**Arabidopsis thaliana MDB19.5 (Alpha/beta-Hydrolases superfamily protein)**

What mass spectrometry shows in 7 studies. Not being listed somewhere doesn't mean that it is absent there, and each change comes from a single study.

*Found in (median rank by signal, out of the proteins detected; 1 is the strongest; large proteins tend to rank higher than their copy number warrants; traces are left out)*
* seed — no. 610 of 4600 (2 studies, 500 to 720)
* seedling — no. 3000 of 6800 (1 study)

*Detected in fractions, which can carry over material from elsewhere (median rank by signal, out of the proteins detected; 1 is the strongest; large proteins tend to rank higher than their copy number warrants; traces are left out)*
* seed, monosomes — no. 640 of 6300 (1 study)
* cell suspension culture, soluble fraction — no. 950 of 6000 (1 study)

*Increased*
* rosette leaves of hydroponically grown Arabidopsis thaliana Col-0 plants | iron deficiency vs control | 1.6× (n=4)
* rosette leaves of hydroponically grown Arabidopsis thaliana Col-0 plants | simultaneous copper and iron deficiency vs control | 2× (n=4)

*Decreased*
* roots of Arabidopsis thaliana seedlings | G. diazotrophicus PAL5 volatiles (21 days) vs no volatiles | 1.9× (n=3)
* seeds of Arabidopsis thaliana Col-0 | 48 h vs 26 h after imbibition | 1.7× (n=3)
* seeds of Arabidopsis thaliana Col-0 | 72 h vs 48 h after imbibition | 1.9× (n=3)
* seeds of Arabidopsis thaliana accession Cvi-0 vs seeds of Arabidopsis thaliana accession Col-0 | Cvi-0 vs Col-0, imbibed seeds, polysomal fraction | 2.1× (n=3)